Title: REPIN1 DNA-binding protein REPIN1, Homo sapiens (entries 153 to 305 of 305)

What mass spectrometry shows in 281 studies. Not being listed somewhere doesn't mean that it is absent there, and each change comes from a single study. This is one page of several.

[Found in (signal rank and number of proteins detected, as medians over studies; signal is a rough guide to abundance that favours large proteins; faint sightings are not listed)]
GP2d cells [rank 4200 of 6200 (1 study)]
NCI-H1975 cells [rank 4700 of 7900 (1 study)]
NCI-H660 cells [rank 5200 of 9500 (1 study)]
A549 cells (Homo sapiens with Simian adenovirus Y25 with Severe acute respiratory syndrome coronavirus 2) [rank 4300 of 6400 (1 study)]
HCT116 cells [rank 4400 of 6700 (7 studies, 2200 to 4800)]
A549-hACE2 cells (Homo sapiens with Severe acute respiratory syndrome coronavirus 2) [rank 4400 of 6700 (1 study)]
MEG-01 cells [rank 4600 of 7400 (1 study)]
KG-1 cells [rank 4200 of 6000 (1 study)]
LP-1 cells [rank 4900 of 8100 (1 study)]
induced pluripotent stem cells [rank 4800 of 8000 (5 studies, 2800 to 5300)]
VL-17A cells [rank 4200 of 6100 (1 study)]
U2OS cells [rank 5300 of 9300 (2 studies, 4000 to 6500)]
A549-hACE2 cells [rank 4500 of 6700 (1 study)]
Calu-3 cells (Homo sapiens with Severe acute respiratory syndrome coronavirus 2) [rank 4700 of 7400 (2 studies, 4300 to 5100)]
LNCaP cells [rank 4800 of 7700 (2 studies, 4100 to 5600)]
colon organoids [rank 4800 of 7500 (1 study)]
Huh7 cells (Homo sapiens with SARS coronavirus) [rank 4400 of 6500 (1 study)]
U-87 MG cells [rank 4700 of 7400 (1 study)]
giant cell tumor of bone cells [rank 4700 of 7000 (1 study)]
medulloblastoma [rank 5100 of 8200 (1 study)]
iPSC-derived retinal pigment epithelium [rank 4900 of 7600 (1 study)]
medulloblastoma tumor [rank 5200 of 8300 (1 study)]
WM239A cells [rank 4800 of 7200 (1 study)]
Calu-3 cells [rank 5000 of 7400 (1 study)]
prostate cancer organoids [rank 4900 of 7100 (1 study)]
gastric cancer cell lines [rank 5000 of 7500 (1 study)]
SK-MEL-147 cells [rank 5200 of 8000 (1 study)]
LS1034 cells [rank 5300 of 7900 (1 study)]
BE(2)-C cells [rank 5200 of 7400 (1 study)]
A431 cells [rank 5300 of 7900 (1 study)]
ovarian tumor [rank 5400 of 8100 (2 studies, 4700 to 6200)]
Flp-In 293 cells [rank 5300 of 7700 (1 study)]
ARPE-19 cells [rank 5500 of 8300 (1 study)]
PC-3 cells [rank 5500 of 8300 (2 studies, 4700 to 6300)]
BLM cells [rank 5400 of 7700 (1 study)]
OCI-Ly1 cells [rank 5500 of 7900 (1 study)]
foreskin fibroblasts [rank 5900 of 9000 (1 study)]
head and neck squamous cell carcinoma tumor [rank 6000 of 9200 (1 study)]
HT-1080 cells [rank 5800 of 8500 (2 studies, 5600 to 6000)]
lymphoma cell lines [rank 6100 of 9100 (1 study)]

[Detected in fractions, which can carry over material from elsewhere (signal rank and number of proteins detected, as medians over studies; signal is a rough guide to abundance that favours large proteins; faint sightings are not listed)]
HEK293 cells, polysome fractions 11-20 [rank 210 of 2300 (1 study)]
HEK293 cells, polysome fractions 9-10 [rank 560 of 2900 (1 study)]
AMO-1 cells, cell surface [rank 760 of 3400 (1 study)]
RPMI 8226 cells, cell surface [rank 770 of 3400 (1 study)]

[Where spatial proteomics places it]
nucleus [NCI-H2009 cells, iNeurons]

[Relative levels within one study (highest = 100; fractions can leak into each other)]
HCC1569 cells 100, HCC70 cells 81, HCC1187 cells 79, SK-BR-3 cells 79, down to HCC1937 cells 36
BT-20 cells 100, HCC1419 cells 85, CAL-51 cells 84, HCC1143 cells 61, down to MDA-MB-157 cells 31
embryoid bodies 100, embryonic stem cells 66, foreskin fibroblasts 45
SEM cells cell surface 100, BV-173 cells cell surface 55, KOPN-8 cells cell surface 36, BEL-1 cells cell surface 31, down to TOM-1 cells cell surface 28
RS4;11 cells 100, MM6 cells 92, PLB-985 cells 91, UT-7 cells 77, down to SET-2 cells 24
TANOUE cells 100, DND-41 cells 94, RPMI-8402 cells 63, MHH-CALL-4 cells 52, down to BE-13 cells 21
K562 cells 100, SK-MEL-2 cells 86, Jurkat cells 64, NCI-H1975 cells 59, down to LPS141 cells 16
Panc 10.05 cells 100, HPAC cells 96, PANC-1 cells 88, MIA PaCa-2 cells 37, down to AsPC-1 cells 19
K562 cells 100, MOLM-16 cells 51, NOMO-1 cells 43

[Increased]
22Rv1 prostate cancer cells vs benign RWPE-1 cells, both in MEM [human 22Rv1 prostate cancer cells vs human RWPE-1 benign prostate epithelial cells]: 2.2× (n=3)
colorectal cancer tumor vs adjacent normal tissue [colon tissue from colorectal cancer patients]: 2.1× (n=45)
cysteine vs untreated [human cultured cells]: 1.6× (n=3)
STIL vs FOXJ1-negative epithelium [laser-microdissected epithelial cells from human fallopian tube lesions and high-grade serous carcinoma]: 1.8× (n=8)
hypoxia (1% O2, 1 week) vs normoxia (21% O2) [human HEK293 wild-type cells]: 2.2× (n=3)
25 µM mitragynine (24 h) vs DMSO vehicle [human HT-29 colorectal adenocarcinoma cells]: 1.8× (n=5)
50 µM mitragynine (24 h) vs DMSO vehicle [human HT-29 colorectal adenocarcinoma cells]: 1.7× (n=5)
iPSC 201B7 vs parental dermal fibroblasts [human induced pluripotent stem cells 201B7 vs human dermal fibroblasts HDF1388 in culture]: 4.1× (n=3)
chronic BRAF-inhibitor resistant vs parental, both DMSO-treated [human K029A melanoma cells]: 1.9× (n=3)
differentiation day 1 (24 h) vs proliferating myoblasts (day -1) [immortalized human KM155C25 skeletal muscle satellite cells]: 2× (n=3)
differentiation day 2 (48 h) vs proliferating myoblasts (day -1) [immortalized human KM155C25 skeletal muscle satellite cells]: 1.7× (n=3)
differentiation day 3 (72 h) vs proliferating myoblasts (day -1) [immortalized human KM155C25 skeletal muscle satellite cells]: 1.4× (n=3)
hepatocellular carcinoma tumor vs adjacent non-tumor tissue [liver tissue from patients with hepatocellular carcinoma]: 3.2× (n=124)
LNCaP prostate cancer cells vs benign RWPE-1 cells, both in MEM [human LNCaP prostate cancer cells vs human RWPE-1 benign prostate epithelial cells]: 1.7× (n=3)
large cell neuroendocrine carcinoma vs adenocarcinoma [early-stage non-small cell lung cancer tumours]: 1.8× (n=10)
E14 (1 µM, 18 h) vs DMSO [human MM.1S multiple myeloma cells]: 1.9× (n=4)
crenolanib plus HPI-1 combination vs DMSO control [human MOLM-14 acute myeloid leukemia cells]: 1.7× (n=3)
DOT1L inhibitor plus EZH2 inhibitor vs DMSO [human OCI-Ly18 diffuse large B cell lymphoma cells]: 1.6× (n=4)
500 nM brequinar (24 h) vs DMSO [human PaTu-8902 pancreatic cancer cells]: 1.6× (n=3)
5 uM brequinar (24 h) vs DMSO [human PaTu-8902 pancreatic cancer cells]: 1.9× (n=3)
long-term zinc treatment vs untreated [human PC-3 prostate cancer cells]: 2× (n=3)
STAU1 knockdown vs control [human RD embryonal rhabdomyosarcoma cells]: 2.2× (n=3)
doxycycline-induced EWSR1-FLI1 knockdown vs untreated [human SK-ES-1 Ewing sarcoma cells with doxycycline-inducible EWSR1-FLI1 shRNA]: 1.9× (n=3)
SW620 vs SW480 cells [human SW620 colorectal adenocarcinoma cells vs human SW480 colorectal adenocarcinoma cells]: 2.2× (n=3)

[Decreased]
CR-1-31-B (10 nM, 36 h) vs DMSO [human A375 melanoma cells]: 1.9× (n=4)
bleomycin (60 ug/mL, 72 h) vs DMSO control [human A549 lung adenocarcinoma cells]: 1.6× (n=5)
EBV infection (4 days) vs uninfected [primary B cells isolated from human peripheral blood and cultured]: 1.3× (n=3)
differentiated cells vs stem cells [differentiated epithelial cells of human colon organoids grown in vitro vs stem cells of human colon organoids grown in vitro]: 1.8× (n=3)
cortical organoids (IDMA medium) vs undifferentiated iPSCs [10-week cortical organoids differentiated from human induced pluripotent stem cells vs human induced pluripotent stem cells (UCLiOO017-A-1 line)]: 2.9× (n=3)
polychromatophilic stage vs late basophilic stage [FACS-sorted erythroid cells from in vitro differentiation of human CD34+ hematopoietic stem and progenitor cells]: 1.6× (n=4)
orthochromatic stage vs polychromatophilic stage [FACS-sorted erythroid cells from in vitro differentiation of human CD34+ hematopoietic stem and progenitor cells]: 2.4× (n=4)
5 µM FRB44 vs untreated [patient-derived GNS166 glioma stem cells cultured as adherent neural stem cell cultures]: 2.7× (n=4)
5 µM FRB56 vs untreated [patient-derived GNS166 glioma stem cells cultured as adherent neural stem cell cultures]: 2.9× (n=4)
MG132 vs DMSO in complete medium [human HEK293T cells]: 1.7× (n=4)
venetoclax-azacitidine resistant subline vs parental [human HL-60 acute myeloid leukemia cells]: 1.5× (n=4)
Inflachromene (5 days) vs untreated [proliferative early-passage human IMR90 lung fibroblasts]: 1.6× (n=3)
induced hepatocytes vs iPSCs, both control [induced hepatocytes differentiated from human iPSCs in culture vs human induced pluripotent stem cells]: 1.5× (n=5)
9 days of differentiation vs undifferentiated iPSCs [human iPSC-derived NGN2-induced glial-free excitatory neurons (igNeurons) differentiated from iPSCs]: 2.7× (n=3)
day 40 neurons vs undifferentiated iPSCs [human iPSC-derived NGN2-induced glial-free excitatory neurons (igNeurons) differentiated from iPSCs]: quantified only in iPSC day 0 (n=3)
passage 0 vs day 17 of differentiation [human induced pluripotent stem cells differentiated into keratinocytes in culture]: 1.8× (n=5)
day 28 of neuronal differentiation vs undifferentiated iPSCs [human KOLF2.1J iPSCs differentiated into neurons in culture]: 1.6× (n=5)
day 4 of differentiation vs day 0 iPSCs [human Ff-I01 iPSCs differentiated into hepatocyte-like cells in 2D culture]: 2.2× (n=2)
day 7 of differentiation vs day 0 iPSCs [human Ff-I01 iPSCs differentiated into hepatocyte-like cells in 2D culture]: 2.4× (n=3)
day 9 of differentiation vs day 0 iPSCs [human Ff-I01 iPSCs differentiated into hepatocyte-like cells in 2D culture]: 2× (n=3)
day 11 of differentiation vs day 0 iPSCs [human Ff-I01 iPSCs differentiated into hepatocyte-like cells in 2D culture]: 1.9× (n=3); this study has 3 more such comparisons
activation for 18 h vs unstimulated [human Jurkat T cells]: 1.5× (n=3)
10 nM R1881 vs ethanol vehicle [human LNCaP cells grown in charcoal-stripped serum medium]: 1.8× (n=3)
day 15 of differentiation vs day 0, wild type [human LUHMES cells differentiated towards neurons in culture]: 1.5× (n=3)
TGF-β1 (10 days) vs untreated [human MCF10A cells]: 1.6× (n=2)
long-term estrogen-deprived (LTED) vs parental, both serum-starved and unstimulated [human MCF7 breast cancer cells]: 1.6× (n=3)
long-term estrogen deprivation vs parental regular medium [human MCF7 breast cancer cells]: 1.7× (n=3)
palbociclib (7 days) vs DMSO, in serum-containing medium [human MDA-MB-231 breast cancer cells]: 1.8× (n=2)
palbociclib (7 days) vs DMSO, serum-free medium for the last 24 h [human MDA-MB-231 breast cancer cells]: 1.7× (n=3)
CPYPP (10 µM, 24 h) vs untreated [human MDA-MB-435 cells]: 1.5× (n=2)
sotorasib plus JWJ-01-306 vs sotorasib alone (3 days) [human pancreatic ductal adenocarcinoma cells]: 1.7× (n=3)
compound T (48 h) vs DMSO [human PC3 cells]: 1.6× (n=3)
day 8 vs day 0 of neuronal induction, 2D culture [human ReNcell neural stem cells differentiated into neurons]: 1.5× (n=2)
day 18 vs day 0 of neuronal induction, 2D culture [human ReNcell neural stem cells differentiated into neurons]: 1.5× (n=2)
day 3 vs day 0 of neuronal induction, 3D culture [human ReNcell neural stem cells differentiated into neurons]: 1.5× (n=2)
day 8 vs day 0 of neuronal induction, 3D culture [human ReNcell neural stem cells differentiated into neurons]: 1.5× (n=2)
day 18 vs day 0 of neuronal induction, 3D culture [human ReNcell neural stem cells differentiated into neurons]: 1.8× (n=2)
10 µM TBBPA vs DMSO (8 days) [in vitro differentiated human SGBS adipocytes]: 2.1× (n=4)
differentiated vs undifferentiated, wild type [human SH-SY5Y neuroblastoma cells]: 1.8× (n=3)
FT671 vs DMSO, undifferentiated [human SH-SY5Y neuroblastoma cells]: 1.9× (n=3)
retinoic acid in 10% FBS for 6 days vs undifferentiated [human SH-SY5Y neuroblastoma cells]: 2.1× (n=3)
retinoic acid then retinoic acid plus TPA in 10% FBS for 6 days vs undifferentiated [human SH-SY5Y neuroblastoma cells]: 1.8× (n=3)
retinoic acid then retinoic acid plus TPA in 3% FBS for 6 days vs undifferentiated [human SH-SY5Y neuroblastoma cells]: 2× (n=3)
10-fold excess cysteine vs complete medium (24 h) [human SKBR3 cells]: 2.1× (n=3)
hypoxia vs normoxia, both at pH 6.4 [human SW1222 colorectal cancer cells]: 1.7× (n=3)
day 60 vs day 40 [intact dorsal forebrain-enriched telencephalic organoids grown from human H9 embryonic stem cells]: 1.4× (n=3)
100 mM ethanol for 48 h vs untreated [human VL-17A cells (HepG2 derivative overexpressing alcohol dehydrogenase and CYP2E1)]: 1.7× (n=5)

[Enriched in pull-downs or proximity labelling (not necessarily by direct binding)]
ARNTL pull-down vs IgG, enzalutamide-resistant 42D cells [RIME pull-downs from human 42D enzalutamide-resistant prostate cancer cells]: 3.2× (n=4)
NDUFA9 pull-down vs mitochondrial-targeted control, empty vector, DMSO [streptavidin pull-downs of mitochondrial fractions from human cultured cells expressing TurboID (BF) fusions]: 2.6× (n=3)
EZH2 pull-down vs IgG control [anti-EZH2 pull-downs from human DIPG007 diffuse midline glioma cells vs anti-IgG control pull-downs from human DIPG007 diffuse midline glioma cells]: 2.3× (n=3)
H1.2 pull-down vs empty beads [Strep-Tactin pull-downs from human HEK293T cell lysate]: 47× (n=3)
H1.2 pull-down vs beads only [Strep-tag pull-downs from human HEK293T cell lysate with recombinant H1.2 bait vs Strep-tag pull-downs from human HEK293T cell lysate with no bait protein]: 24× (n=3)
organic solvent extraction followed by Ti4+-IMAC capture vs total cell lysate [human 293T cells]: quantified only in Ti4+-IMAC capture (n=3)
Flag-YTHDC1 pull-down vs empty vector pull-down [anti-FLAG pull-downs from human HEK293T cells]: 4.8× (n=3)
FLAG-TAZ S89A pull-down vs GFP control pull-down [anti-FLAG pull-downs from human umbilical vein endothelial cells (HUVECs) transduced with adenovirus]: 2.7× (n=3)
EV RNA-tagged pull-down vs control, 1 h co-incubation [RNA-binding protein pull-downs from human Jurkat T cells co-incubated with EVs from RBE cells]: 3.1× (n=3)
EV RNA-tagged pull-down vs control, 3 h co-incubation [RNA-binding protein pull-downs from human Jurkat T cells co-incubated with EVs from RBE cells]: 3.7× (n=3)
StcE E447D pull-down vs unenriched lysate [StcE E447D mucin pull-downs from human K562 leukemia cell lysate vs human K562 leukemia cell lysate]: 23× (n=3)
ARNTL pull-down vs IgG, cells treated with enzalutamide for 48 h [RIME pull-downs from human LNCaP prostate cancer cells]: 2.3× (n=4)

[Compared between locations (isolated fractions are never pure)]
nuclear fraction vs cytoplasmic fraction [Homo sapiens HEK293F cells]: 2.9× higher (n=4)
nucleus vs cytosol [human neural stem cells]: 1.6× higher (n=4)

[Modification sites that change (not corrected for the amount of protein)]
S24 phosphorylation (Q9BWE0): copanlisib plus subasumstat (24 h) vs vehicle control (24 h) [human pancreatic ductal adenocarcinoma cells]: 1.7× lower (n=3)
S24 phosphorylation (Q9BWE0): okadaic acid vs untreated [human retinal pigment epithelial cells]: 1.7× higher (n=3)
S27 phosphorylation (Q9BWE0): 30 min anti-IgM stimulation vs unstimulated, both with DMSO solvent [human BL-2 Burkitt lymphoma cells]: 2.1× lower (n=2)
S27 phosphorylation (Q9BWE0): MRTX1257 (24 h) vs DMSO [human MIA PaCa-2 pancreatic cancer cells]: 1.3× lower (n=4)
S27 phosphorylation (Q9BWE0): vvDD-IL2 vaccinia virus infection vs mock [human PANC-1 pancreatic carcinoma cells]: 1.4× lower (n=4)
S27 phosphorylation (Q9BWE0): LB-100 (4 µM, 12 h) vs untreated [human SW-480 colorectal adenocarcinoma cells]: 3.2× higher (n=4)
S329 phosphorylation (Q9BWE0): MRTX1257 (24 h) vs DMSO [human NCI-H358 lung cancer cells]: 1.4× higher (n=4)
S329 phosphorylation (Q9BWE0): 4 days vs 0 min of differentiation [human pluripotent stem cells differentiating into cerebral organoids]: 1.5× higher (n=4)
S329 phosphorylation (Q9BWE0): 8 days vs 0 min of differentiation [human pluripotent stem cells differentiating into cerebral organoids]: 1.8× higher (n=4)
S329 phosphorylation (Q9BWE0): 10 µM ALGERNON (72 h) vs untreated [human U251 glioblastoma cells]: 2.1× lower (n=4)
S426 phosphorylation (Q9BWE0): 30 min anti-IgM stimulation vs unstimulated, both with DMSO solvent [human BL-2 Burkitt lymphoma cells]: 2.5× lower (n=2)
S426 phosphorylation (Q9BWE0): 10 µM ALGERNON (72 h) vs untreated [human U251 glioblastoma cells]: 2.3× higher (n=4)
T398 phosphorylation (Q9BWE0): 30 min anti-IgM stimulation vs unstimulated, both with DMSO solvent [human BL-2 Burkitt lymphoma cells]: 5.5× lower (n=2)
T510 phosphorylation (Q9BWE0): 30 min anti-IgM stimulation vs unstimulated, both with DMSO solvent [human BL-2 Burkitt lymphoma cells]: 2.2× lower (n=2)